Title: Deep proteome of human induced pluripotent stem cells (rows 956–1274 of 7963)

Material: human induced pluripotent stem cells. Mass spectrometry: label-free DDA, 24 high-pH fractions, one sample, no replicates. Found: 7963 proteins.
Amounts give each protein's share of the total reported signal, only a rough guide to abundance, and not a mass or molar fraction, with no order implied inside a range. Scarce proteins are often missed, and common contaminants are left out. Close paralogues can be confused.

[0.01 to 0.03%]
AAAS (Aladin); ABHD12 (Lysophosphatidylserine lipase ABHD12); ABRACL (Costars family protein ABRACL); ACSL3 (Fatty acid CoA ligase Acsl3); ACY1 (Aminoacylase-1); ADD1 (Alpha-adducin); AFDN (Afadin); AGO2 (Protein argonaute-2); AGPS (Alkyldihydroxyacetonephosphate synthase, peroxisomal); AHCTF1 (Protein ELYS); AHCYL1 (S-adenosylhomocysteine hydrolase-like protein 1); AIMP1 (Aminoacyl tRNA synthase complex-interacting multifunctional protein 1); ALDH3A2 (Aldehyde dehydrogenase family 3 member A2); ANP32E (Acidic leucine-rich nuclear phosphoprotein 32 family member E); ANXA11 (Annexin A11); AP1B1 (AP-1 complex subunit beta-1); AP1G1 (AP-1 complex subunit gamma-1); APEH (Acylamino-acid-releasing enzyme); API5 (Apoptosis inhibitor 5); APRT (Adenine phosphoribosyltransferase); ARAP1 (Arf-GAP with Rho-GAP domain, ANK repeat and PH domain-containing protein 1); ARCN1 (Coatomer subunit delta).
ARF4 (ADP-ribosylation factor 4); ARHGAP1 (Rho GTPase-activating protein 1); ARHGAP35 (Rho GTPase-activating protein 35); ARID1A (AT-rich interactive domain-containing protein 1A); ARMT1 (Damage-control phosphatase ARMT1); ATAD1 (Outer mitochondrial transmembrane helix translocase); ATAD3A (ATPase family AAA domain-containing protein 3A); ATL2 (Atlastin-2); ATP13A1 (Endoplasmic reticulum transmembrane helix translocase); ATP5PO (ATP synthase peripheral stalk subunit OSCP, mitochondrial); BCL2L2/PABPN1 (Bcl-2-like protein 2); BEND3 (BEN domain-containing protein 3); BLVRA (Biliverdin reductase A); BRD4 (Bromodomain-containing protein 4); BTF3 (Transcription factor BTF3); BYSL (Bystin); CAB39 (Calcium-binding protein 39); CALB1 (Calbindin); CAPZB (F-actin-capping protein subunit beta); CARMIL1 (F-actin-uncapping protein LRRC16A); CBX3 (Chromobox protein homolog 3); CCAR1 (Cell division cycle and apoptosis regulator protein 1).
CDH1 (Cadherin-1); CGN (Cingulin); CGNL1 (Cingulin-like protein 1); CHAMP1 (Chromosome alignment-maintaining phosphoprotein 1); CHERP (Calcium homeostasis endoplasmic reticulum protein); CIAPIN1 (Anamorsin); CKMT1A (Creatine kinase U-type, mitochondrial); CLPX (ATP-dependent clpX-like chaperone, mitochondrial); CNOT9 (CCR4-NOT transcription complex subunit 9); COPB2 (Coatomer subunit beta'); COPS3 (COP9 signalosome complex subunit 3); COX5A (Cytochrome c oxidase subunit 5A, mitochondrial); CPSF6 (Cleavage and polyadenylation specificity factor subunit 6); CRK (Adapter molecule crk); CRTAP (Cartilage-associated protein); CTNNBL1 (Beta-catenin-like protein 1); CTPS2 (CTP synthase 2); CTSD (Cathepsin D); CUL2 (Cullin-2); CUL3 (Cullin-3); CUL4A (Cullin-4A); DAP3 (Small ribosomal subunit protein mS29).
DARS2 (Aspartate--tRNA ligase, mitochondrial); DDX19A (ATP-dependent RNA helicase DDX19A); DDX23 (Probable ATP-dependent RNA helicase DDX23); DDX39A (ATP-dependent RNA helicase DDX39A); DDX47 (Probable ATP-dependent RNA helicase DDX47); DDX52 (Probable ATP-dependent RNA helicase DDX52); DDX56 (Probable ATP-dependent RNA helicase DDX56); DFFA (DNA fragmentation factor subunit alpha); DHCR24 (Delta(24)-sterol reductase); DIMT1 (Dimethyladenosine transferase); DKC1 (H/ACA ribonucleoprotein complex subunit DKC1); DNAAF5 (Dynein axonemal assembly factor 5); DNAJB1 (DnaJ homolog subfamily B member 1); DNAJB6 (DnaJ homolog subfamily B member 6); DNAJC13 (DnaJ homolog subfamily C member 13); DSG2 (Desmoglein-2); DSP (Desmoplakin); DSTN (Destrin); DYNC1LI2 (Cytoplasmic dynein 1 light intermediate chain 2); EEF1B2 (Elongation factor 1-beta); EFL1 (Elongation factor-like GTPase 1); EHD1 (EH domain-containing protein 1).
EHMT2 (Histone-lysine N-methyltransferase EHMT2); EIF2A (Eukaryotic translation initiation factor 2A); EIF2S2 (Eukaryotic translation initiation factor 2 subunit 2); EIF3J (Eukaryotic translation initiation factor 3 subunit J); EIF4E (Eukaryotic translation initiation factor 4E); ELP2 (Elongator complex protein 2); EMG1 (Ribosomal RNA small subunit methyltransferase NEP1); ENAH (Protein enabled homolog); EPB41L2 (Band 4.1-like protein 2); ESD (S-formylglutathione hydrolase); ETFA (Electron transfer flavoprotein subunit alpha, mitochondrial); EXOC4 (Exocyst complex component 4); EXOSC2 (Exosome complex component RRP4); FAF2 (FAS-associated factor 2); FASTKD2 (FAST kinase domain-containing protein 2, mitochondrial); FDPS (Farnesyl pyrophosphate synthase); FKBP2 (Peptidyl-prolyl cis-trans isomerase FKBP2); FLII (Protein flightless-1 homolog); FTSJ3 (pre-rRNA 2'-O-ribose RNA methyltransferase FTSJ3); FUBP3 (Far upstream element-binding protein 3); GAA (Lysosomal alpha-glucosidase); GATAD2A (Transcriptional repressor p66-alpha).
GATD3 (Glutamine amidotransferase class 1 domain containing 3); GBF1 (Golgi-specific brefeldin A-resistance guanine nucleotide exchange factor 1); GCA (Grancalcin); GFM1 (Elongation factor G, mitochondrial); GLMN (Glomulin); GLYR1 (Cytokine-like nuclear factor N-PAC); GPX1 (Glutathione peroxidase 1); GRB2 (Growth factor receptor-bound protein 2); GSR (Glutathione reductase, mitochondrial); GTF3C2 (General transcription factor 3C polypeptide 2); H3-7 (Histone H3-7); HARS1 (Histidine--tRNA ligase, cytoplasmic); HECTD1 (E3 ubiquitin-protein ligase HECTD1); HLA-C (HLA class I histocompatibility antigen, C alpha chain); HMBS (Porphobilinogen deaminase); HMOX2 (Heme oxygenase 2); HSD17B10 (3-hydroxyacyl-CoA dehydrogenase type-2); HSD17B12 (Very-long-chain 3-oxoacyl-CoA reductase); HSP90AB4P (Putative heat shock protein HSP 90-beta 4); HSPBP1 (Hsp70-binding protein 1); HTATSF1 (17S U2 SnRNP complex component HTATSF1); IARS2 (Isoleucine--tRNA ligase, mitochondrial).
ILKAP (Integrin-linked kinase-associated serine/threonine phosphatase 2C); IPO9 (Importin-9); IQGAP2 (Ras GTPase-activating-like protein IQGAP2); ITGB1 (Integrin beta-1); ITGB5 (Integrin beta-5); ITPK1 (Inositol-tetrakisphosphate 1-kinase); JPT2 (Jupiter microtubule associated homolog 2); KIF22 (Kinesin-like protein KIF22); LAMTOR3 (Ragulator complex protein LAMTOR3); LAMTOR5 (Ragulator complex protein LAMTOR5); LIG3 (DNA ligase 3); LLGL1 (Lethal(2) giant larvae protein homolog 1); LPCAT1 (Lysophosphatidylcholine acyltransferase 1); LRRC59 (Leucine-rich repeat-containing protein 59); LSG1 (Large subunit GTPase 1 homolog); MAN2A1 (Alpha-mannosidase 2); MANF (Mesencephalic astrocyte-derived neurotrophic factor); MAT2B (Methionine adenosyltransferase 2 subunit beta); ME2 (NAD-dependent malic enzyme, mitochondrial); MIA3 (Transport and Golgi organization protein 1 homolog); MRPL50 (Large ribosomal subunit protein mL50); MRPS34 (Small ribosomal subunit protein mS34).
MRPS9 (Small ribosomal subunit protein uS9m); MTHFD1L (Monofunctional C1-tetrahydrofolate synthase, mitochondrial); MTOR (Serine/threonine-protein kinase mTOR); MTX1 (Metaxin-1); MYL12B (Myosin regulatory light chain 12B); MYO18A (Unconventional myosin-XVIIIa); NAA10 (N-alpha-acetyltransferase 10); NAA25 (N-alpha-acetyltransferase 25, NatB auxiliary subunit); NCAPG (Condensin complex subunit 3); NCKAP1 (Nck-associated protein 1); NCOR2 (Nuclear receptor corepressor 2); NDUFA9 (NADH dehydrogenase [ubiquinone] 1 alpha subcomplex subunit 9, mitochondrial); NDUFB10 (NADH dehydrogenase [ubiquinone] 1 beta subcomplex subunit 10); NDUFS3 (NADH dehydrogenase [ubiquinone] iron-sulfur protein 3, mitochondrial); NMT1 (Glycylpeptide N-tetradecanoyltransferase 1); NOC2L (Nucleolar complex protein 2 homolog); NOL9 (Polynucleotide 5'-hydroxyl-kinase NOL9); NOP14 (Nucleolar protein 14); NPM3 (Nucleoplasmin-3); NSUN5 (28S rRNA (cytosine-C(5))-methyltransferase); NT5DC1 (5'-nucleotidase domain-containing protein 1); NT5DC2 (5'-nucleotidase domain-containing protein 2).
NTPCR (Cancer-related nucleoside-triphosphatase); NUDT5 (ADP-sugar pyrophosphatase); NUP214 (Nuclear pore complex protein Nup214); NUP54 (Nucleoporin p54); NUP62 (Nuclear pore glycoprotein p62); NUP85 (Nuclear pore complex protein Nup85); OCIAD1 (OCIA domain-containing protein 1); OCIAD2 (OCIA domain-containing protein 2); OGT (UDP-N-acetylglucosamine--peptide N-acetylglucosaminyltransferase 110 kDa subunit); ORC4 (Origin recognition complex subunit 4); PAK1 (Serine/threonine-protein kinase PAK 1); PAK2 (Serine/threonine-protein kinase PAK 2); PAPSS1 (Bifunctional 3'-phosphoadenosine 5'-phosphosulfate synthase 1); PBRM1 (Protein polybromo-1); PDLIM1 (PDZ and LIM domain protein 1); PGM1 (Phosphoglucomutase-1); PGM3 (Phosphoacetylglucosamine mutase); PGRMC2 (Membrane-associated progesterone receptor component 2); PHF5A (PHD finger-like domain-containing protein 5A); PHIP (PH-interacting protein); PIK3C2A (Phosphatidylinositol 4-phosphate 3-kinase C2 domain-containing subunit alpha); PLAA (Phospholipase A-2-activating protein).
PLCG1 (1-phosphatidylinositol 4,5-bisphosphate phosphodiesterase gamma-1); PNPT1 (Polyribonucleotide nucleotidyltransferase 1, mitochondrial); POLR2E (DNA-directed RNA polymerases I, II, and III subunit RPABC1); PPA2 (Inorganic pyrophosphatase 2, mitochondrial); PPM1G (Protein phosphatase 1G); PPP2R2A (Serine/threonine-protein phosphatase 2A 55 kDa regulatory subunit B alpha isoform); PREP (Prolyl endopeptidase); PRKCI (Protein kinase C iota type); PRPF4 (U4/U6 small nuclear ribonucleoprotein Prp4); PRPF40A (Pre-mRNA-processing factor 40 homolog A); PRPF6 (Pre-mRNA-processing factor 6); PSMA2 (Proteasome subunit alpha type-2); PSMD14 (26S proteasome non-ATPase regulatory subunit 14); PSMD8 (26S proteasome non-ATPase regulatory subunit 8); PSME1 (Proteasome activator complex subunit 1); PSME4 (Proteasome activator complex subunit 4); PSPH (Phosphoserine phosphatase); PTBP2 (Polypyrimidine tract-binding protein 2); PTCD3 (Small ribosomal subunit protein mS39); PTK7 (Inactive tyrosine-protein kinase 7); PTMA (Prothymosin alpha); PTPA (Serine/threonine-protein phosphatase 2A activator).
PWP2 (Periodic tryptophan protein 2 homolog); QPRT (Nicotinate-nucleotide pyrophosphorylase [carboxylating]); RAB10 (Ras-related protein Rab-10); RAB3GAP2 (Rab3 GTPase-activating protein non-catalytic subunit); RAD21 (Double-strand-break repair protein rad21 homolog); RBFOX2 (RNA binding protein fox-1 homolog 2); RBM10 (RNA-binding protein 10); RBM6 (RNA-binding protein 6); RBPMS (RNA-binding protein with multiple splicing); RDH11 (Retinol dehydrogenase 11); RFC3 (Replication factor C subunit 3); RNF20 (E3 ubiquitin-protein ligase BRE1A); RO60 (RNA-binding protein RO60); RPL24 (Large ribosomal subunit protein eL24); RPL30 (Large ribosomal subunit protein eL30); RPL32 (Large ribosomal subunit protein eL32); RPP30 (Ribonuclease P protein subunit p30); RPS27L (Ribosomal protein eS27-like); SAE1 (SUMO-activating enzyme subunit 1); SAMHD1 (Deoxynucleoside triphosphate triphosphohydrolase SAMHD1); SAP18 (Histone deacetylase complex subunit SAP18); SARS1 (Serine--tRNA ligase, cytoplasmic).
SCAF8 (SR-related and CTD-associated factor 8); SCFD1 (Sec1 family domain-containing protein 1); SCO1 (Protein SCO1 homolog, mitochondrial); SDAD1 (Protein SDA1 homolog); SDF4 (45 kDa calcium-binding protein); SEC23B (Protein transport protein Sec23B); SEC24A (Protein transport protein Sec24A); SEC61A1 (Protein transport protein Sec61 subunit alpha isoform 1); SEH1L (Nucleoporin SEH1); SEPTIN11 (Septin-11); SERPINB9 (Serpin B9); SF3B5 (Splicing factor 3B subunit 5); SGTA (Small glutamine-rich tetratricopeptide repeat-containing protein alpha); SIN3A (Paired amphipathic helix protein Sin3a); SKIC2 (Superkiller complex protein 2); SLC25A13 (Electrogenic aspartate/glutamate antiporter SLC25A13, mitochondrial); SLC25A24 (Mitochondrial adenyl nucleotide antiporter SLC25A24); SLC25A5 (ADP/ATP translocase 2); SLC2A1 (Solute carrier family 2, facilitated glucose transporter member 1); SLC39A14 (Metal cation symporter ZIP14); SMARCD1 (SWI/SNF-related matrix-associated actin-dependent regulator of chromatin subfamily D member 1); SMPD4 (Sphingomyelin phosphodiesterase 4).
SMPDL3B (Acid sphingomyelinase-like phosphodiesterase 3b); SNX2 (Sorting nexin-2); SOD2 (Superoxide dismutase [Mn], mitochondrial); SON (Protein SON); SPTLC1 (Serine palmitoyltransferase 1); SRPK1 (SRSF protein kinase 1); SRRT (Serrate RNA effector molecule homolog); SSR4 (Translocon-associated protein subunit delta); STAG2 (Cohesin subunit SA-2); STAT1 (Signal transducer and activator of transcription 1-alpha/beta); STAU1 (Double-stranded RNA-binding protein Staufen homolog 1); STRN (Striatin); STUB1 (E3 ubiquitin-protein ligase CHIP); SYNE2 (Nesprin-2); TBCB (Tubulin-folding cofactor B); TBCD (Tubulin-specific chaperone D); TBL3 (Transducin beta-like protein 3); TCOF1 (Treacle protein); TECR (Very-long-chain enoyl-CoA reductase); TELO2 (Telomere length regulation protein TEL2 homolog); THOP1 (Thimet oligopeptidase); TIAL1 (Nucleolysin TIAR).
TM9SF2 (Transmembrane 9 superfamily member 2); TMEM214 (Transmembrane protein 214); TNKS1BP1 (182 kDa tankyrase-1-binding protein); TOMM40 (Mitochondrial import receptor subunit TOM40 homolog); TPX2 (Targeting protein for Xklp2); TRIM24 (Transcription intermediary factor 1-alpha); TRIP12 (E3 ubiquitin-protein ligase TRIP12); TRIP6 (Thyroid receptor-interacting protein 6); TRMT10C (tRNA methyltransferase 10 homolog C); TSNAX (Translin-associated protein X); TUBB4A (Tubulin beta-4A chain); TUBGCP2 (Gamma-tubulin complex component 2); UBE2S (Ubiquitin-conjugating enzyme E2 S); UCHL3 (Ubiquitin carboxyl-terminal hydrolase isozyme L3); UMPS (Uridine 5'-monophosphate synthase); UQCRFS1/UQCRFS1P1 (Cytochrome b-c1 complex subunit Rieske, mitochondrial); UQCRH (Cytochrome b-c1 complex subunit 6, mitochondrial); UQCRQ (Cytochrome b-c1 complex subunit 8); URB1 (Nucleolar pre-ribosomal-associated protein 1); UTRN (Utrophin); VDAC2 (Non-selective voltage-gated ion channel VDAC2); VIRMA (Protein virilizer homolog).
VRK1 (Serine/threonine-protein kinase VRK1); VRTN (Vertnin); WDR12 (Ribosome biogenesis protein WDR12); XPOT (Exportin-T); XRCC1 (DNA repair protein XRCC1); YARS2 (Tyrosine--tRNA ligase, mitochondrial); YY1 (Transcriptional repressor protein YY1); ZMYM2 (Zinc finger MYM-type protein 2); ZNF207 (BUB3-interacting and GLEBS motif-containing protein ZNF207); ZNF281 (Zinc finger protein 281); ZNF326 (DBIRD complex subunit ZNF326).